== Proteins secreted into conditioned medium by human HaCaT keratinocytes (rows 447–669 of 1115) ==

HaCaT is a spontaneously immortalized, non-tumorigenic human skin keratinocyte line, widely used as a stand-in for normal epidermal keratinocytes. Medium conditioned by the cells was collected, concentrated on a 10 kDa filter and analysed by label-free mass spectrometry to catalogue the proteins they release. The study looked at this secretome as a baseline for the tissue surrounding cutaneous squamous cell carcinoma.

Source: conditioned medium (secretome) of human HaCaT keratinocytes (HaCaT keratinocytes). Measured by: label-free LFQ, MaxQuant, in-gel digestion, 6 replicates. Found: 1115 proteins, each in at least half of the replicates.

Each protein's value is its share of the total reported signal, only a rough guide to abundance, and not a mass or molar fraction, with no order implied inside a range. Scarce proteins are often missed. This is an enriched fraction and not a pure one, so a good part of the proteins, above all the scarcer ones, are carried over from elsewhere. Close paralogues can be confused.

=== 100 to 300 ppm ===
- AARS1, Alanine--tRNA ligase, cytoplasmic
- ACAT2, Acetyl-CoA acetyltransferase, cytosolic
- ACOT7, Cytosolic acyl coenzyme A thioester hydrolase
- ACTR1A/ACTR1B, Alpha-centractin
- ADGRG6, Adhesion G-protein coupled receptor G6
- ADK, Adenosine kinase
- AHSA1, Activator of 90 kDa heat shock protein ATPase homolog 1
- AK2, Adenylate kinase 2, mitochondrial
- ALPP/ALPG, Alkaline phosphatase, placental type
- ANP32A, Acidic leucine-rich nuclear phosphoprotein 32 family member A
- ANP32B, Acidic leucine-rich nuclear phosphoprotein 32 family member B
- ANXA11, Annexin A11
- AP1B1, AP-1 complex subunit beta-1
- AP2A1, AP-2 complex subunit alpha-1
- ARCN1, Coatomer subunit delta
- ARRDC1, Arrestin domain-containing protein 1
- ASAH1, Acid ceramidase
- B4GALT1, Beta-1,4-galactosyltransferase 1
- B4GALT4, Beta-1,4-galactosyltransferase 4
- B4GALT5, Beta-1,4-galactosyltransferase 5
- B4GAT1, Beta-1,4-glucuronyltransferase 1
- BLMH, Bleomycin hydrolase
- BPNT1, 3'(2'),5'-bisphosphate nucleotidase 1
- BUB3, Mitotic checkpoint protein BUB3
- C1R, Complement C1r subcomponent
- CALM1, Calmodulin
- CALU, Calumenin
- CANX, Calnexin
- CAPZA2, F-actin-capping protein subunit alpha-2
- CAST, Calpastatin
- CAT, Catalase
- CCN3, CCN family member 3
- CDH13, Cadherin-13
- CFB, Complement factor B
- CHORDC1, Cysteine and histidine-rich domain-containing protein 1
- CLN5, Bis(monoacylglycero)phosphate synthase CLN5
- CNBP, CCHC-type zinc finger nucleic acid binding protein
- COPA, Coatomer subunit alpha
- COPB2, Coatomer subunit beta'
- CORO1B, Coronin-1B
- CRIM1, Cysteine-rich motor neuron 1 protein
- CRYZ, Quinone oxidoreductase
- CSTB, Cystatin-B
- CTNNB1, Catenin beta-1
- CYRIB, CYFIP-related Rac1 interactor B
- DDAH1, N(G),N(G)-dimethylarginine dimethylaminohydrolase 1
- DDT/DDTL, D-dopachrome decarboxylase
- DHX9, ATP-dependent RNA helicase A
- DKK1/DKK2, Dickkopf-related protein 1
- DKK3, Dickkopf-related protein 3
- DLD, Dihydrolipoyl dehydrogenase, mitochondrial
- DPP7, Dipeptidyl peptidase 2
- DUT, Deoxyuridine 5'-triphosphate nucleotidohydrolase, mitochondrial
- EFHD2, EF-hand domain-containing protein D2
- EFNB1, Ephrin-B1
- EIF2A, Eukaryotic translation initiation factor 2A
- EIF2S1, Eukaryotic translation initiation factor 2 subunit 1
- EIF3A, Eukaryotic translation initiation factor 3 subunit A
- EIF3C, Eukaryotic translation initiation factor 3 subunit C
- EIF3I, Eukaryotic translation initiation factor 3 subunit I
- EIF3M, Eukaryotic translation initiation factor 3 subunit M
- EIF4G1, Eukaryotic translation initiation factor 4 gamma 1
- EIF5A/EIF5AL1, Eukaryotic translation initiation factor 5A-1
- EML2, Echinoderm microtubule-associated protein-like 2
- EPCAM, Epithelial cell adhesion molecule
- EPHA1, Ephrin type-A receptor 1
- EPHB2, Ephrin type-B receptor 2
- EPPK1, Epiplakin
- EPRS1, Bifunctional glutamate/proline--tRNA ligase
- ERAP1, Endoplasmic reticulum aminopeptidase 1
- ERO1A, ERO1-like protein alpha
- ERP29, Endoplasmic reticulum resident protein 29
- ESD, S-formylglutathione hydrolase
- ETF1, Eukaryotic peptide chain release factor subunit 1
- EXT1, Exostosin-1
- FAH, Fumarylacetoacetase
- FARSB, Phenylalanine--tRNA ligase beta subunit
- FKBP1A, Peptidyl-prolyl cis-trans isomerase FKBP1A
- FKBP3, Peptidyl-prolyl cis-trans isomerase FKBP3
- FUBP1, Far upstream element-binding protein 1
- FUS, RNA-binding protein FUS
- G3BP1, Ras GTPase-activating protein-binding protein 1
- GALNS, N-acetylgalactosamine-6-sulfatase
- GALNT6, Polypeptide N-acetylgalactosaminyltransferase 6
- GALNT7, N-acetylgalactosaminyltransferase 7
- GART, Trifunctional purine biosynthetic protein adenosine-3
- GCLC, Glutamate--cysteine ligase catalytic subunit
- GLA, Alpha-galactosidase A
- GLO1, Lactoylglutathione lyase
- GPNMB, Transmembrane glycoprotein NMB
- H3C15, Histone H3.2
- HNRNPA3, Heterogeneous nuclear ribonucleoprotein A3
- HNRNPH1/HNRNPH2, Heterogeneous nuclear ribonucleoprotein H
- HNRNPL, Heterogeneous nuclear ribonucleoprotein L
- HNRNPR, Heterogeneous nuclear ribonucleoprotein R
- HNRNPU, Heterogeneous nuclear ribonucleoprotein U
- HSPA9, Stress-70 protein, mitochondrial
- HSPE1, 10 kDa heat shock protein, mitochondrial
- HYOU1, Hypoxia up-regulated protein 1
- IARS1, Isoleucine--tRNA ligase, cytoplasmic
- ITGB1, Integrin beta-1
- ITGBL1, Integrin beta-like protein 1
- JAG1, Protein jagged-1
- KHSRP, Far upstream element-binding protein 2
- KLK13, Kallikrein-13
- KLK6, Kallikrein-6
- KLK8, Kallikrein-8
- KRT5, Keratin, type II cytoskeletal 5
- KRT8, Keratin, type II cytoskeletal 8
- KRT9, Keratin, type I cytoskeletal 9
- LAMP1, Lysosome-associated membrane glycoprotein 1
- LFNG, Beta-1,3-N-acetylglucosaminyltransferase lunatic fringe
- LGALS1, Galectin-1
- LNPEP, Leucyl-cystinyl aminopeptidase
- LYPD3, Ly6/PLAUR domain-containing protein 3
- MAN1B1, Endoplasmic reticulum mannosyl-oligosaccharide 1,2-alpha-mannosidase
- MAPK1, Mitogen-activated protein kinase 1
- MAPRE1, Microtubule-associated protein RP/EB family member 1
- MAT2B, Methionine adenosyltransferase 2 subunit beta
- MBTPS1, Membrane-bound transcription factor site-1 protease
- MCM6, DNA replication licensing factor MCM6
- MDK, Midkine
- ME1, NADP-dependent malic enzyme
- MELTF, Melanotransferrin
- NACA, Nascent polypeptide-associated complex subunit alpha
- NAGLU, Alpha-N-acetylglucosaminidase
- NANS, N-acetylneuraminate-9-phosphate synthase
- NAP1L1, Nucleosome assembly protein 1-like 1
- NAXE, NAD(P)H-hydrate epimerase
- NECTIN2, Nectin-2
- NID1, Nidogen-1
- NRP2, Neuropilin-2
- NT5DC1, 5'-nucleotidase domain-containing protein 1
- NUDC, Nuclear migration protein nudC
- NUDT21, Cleavage and polyadenylation specificity factor subunit 5
- OLFM4, Olfactomedin-4
- OLFML2A, Olfactomedin-like protein 2A
- PAM, Peptidyl-glycine alpha-amidating monooxygenase
- PEPD, Xaa-Pro dipeptidase
- PFAS, Phosphoribosylformylglycinamidine synthase
- PHGDH, D-3-phosphoglycerate dehydrogenase
- PIR, Pirin
- PITPNB, Phosphatidylinositol transfer protein beta isoform
- PLA2G15, Lysosomal phospholipase A and acyltransferase
- PLBD2, Putative phospholipase B-like 2
- PLCB3, 1-phosphatidylinositol 4,5-bisphosphate phosphodiesterase beta-3
- PLXDC2, Plexin domain-containing protein 2
- PPP2CA, Serine/threonine-protein phosphatase 2A catalytic subunit alpha isoform
- PPT1, Palmitoyl-protein thioesterase 1
- PPT2, Lysosomal thioesterase PPT2
- PRDX4, Peroxiredoxin-4
- PRDX5, Peroxiredoxin-5, mitochondrial
- PRNP, Major prion protein
- PROCR, Endothelial protein C receptor
- PRSS8, Prostasin
- PSMB8, Proteasome subunit beta type-8
- PSMD11, 26S proteasome non-ATPase regulatory subunit 11
- PSMD2, 26S proteasome non-ATPase regulatory subunit 2
- PSMD3, 26S proteasome non-ATPase regulatory subunit 3
- PSMD5, 26S proteasome non-ATPase regulatory subunit 5
- PSME1, Proteasome activator complex subunit 1
- PSME2, Proteasome activator complex subunit 2
- PTGFRN, Prostaglandin F2 receptor negative regulator
- PTPA, Serine/threonine-protein phosphatase 2A activator
- PTPRZ1, Receptor-type tyrosine-protein phosphatase zeta
- PUF60, Poly(U)-binding-splicing factor PUF60
- QARS1, Glutamine--tRNA ligase
- QSOX2, Sulfhydryl oxidase 2
- RAB1B/RAB1A/RAB1C, Ras-related protein Rab-1B
- RAB7A, Ras-related protein Rab-7a
- RAD23B, UV excision repair protein RAD23 homolog B
- RBBP7, Histone-binding protein RBBP7
- RBMX, RNA-binding motif protein, X chromosome
- RCN1, Reticulocalbin-1
- RHOC, Rho-related GTP-binding protein RhoC
- RNASE4, Ribonuclease 4
- RNASET2, Ribonuclease T2
- RO60, RNA-binding protein RO60
- RPS12, Small ribosomal subunit protein eS12
- RPS3, Small ribosomal subunit protein uS3
- RRBP1, Ribosome-binding protein 1
- S100A11, Protein S100-A11
- SAFB/SAFB2, Scaffold attachment factor B1
- SCGB1A1, Uteroglobin
- SDCBP, Syntenin-1
- SEMA3C, Semaphorin-3C
- SEMA3D, Semaphorin-3D
- SEMA3F, Semaphorin-3F
- SEPTIN11, Septin-11
- SEPTIN7, Septin-7
- SEPTIN9, Septin-9
- SERPINB10
- SF3A3, Splicing factor 3A subunit 3
- SHMT1, Serine hydroxymethyltransferase, cytosolic
- SIAE, Sialate O-acetylesterase
- SMARCC2, SWI/SNF complex subunit SMARCC2
- SND1, Staphylococcal nuclease domain-containing protein 1
- SNRPD3, Small nuclear ribonucleoprotein Sm D3
- SSB, Lupus La protein
- ST13P4/ST13, Putative protein FAM10A4
- STRAP, Serine-threonine kinase receptor-associated protein
- SUMF2, Inactive C-alpha-formylglycine-generating enzyme 2
- SYNE1, Nesprin-1
- THBS1, Thrombospondin-1
- TIMP2, Metalloproteinase inhibitor 2
- TLN1, Talin-1
- TMEM132A, Transmembrane protein 132A
- TNC, Tenascin
- TOR1B, Torsin-1B
- TPT1, Translationally-controlled tumor protein
- TSN, Translin
- TUBB, Tubulin beta chain
- TXNL1, Thioredoxin-like protein 1
- U2AF2, Splicing factor U2AF 65 kDa subunit
- UBE2N, Ubiquitin-conjugating enzyme E2 N
- UBE2V1/UBE2V2, Ubiquitin-conjugating enzyme E2 variant 1
- UCHL3, Ubiquitin carboxyl-terminal hydrolase isozyme L3
- UGP2, UTP--glucose-1-phosphate uridylyltransferase
- ULBP2/RAET1L, UL16-binding protein 2
- USP14, Ubiquitin carboxyl-terminal hydrolase 14
- VPS26A, Vacuolar protein sorting-associated protein 26A
- WDR12, Ribosome biogenesis protein WDR12
- XPNPEP1, Xaa-Pro aminopeptidase 1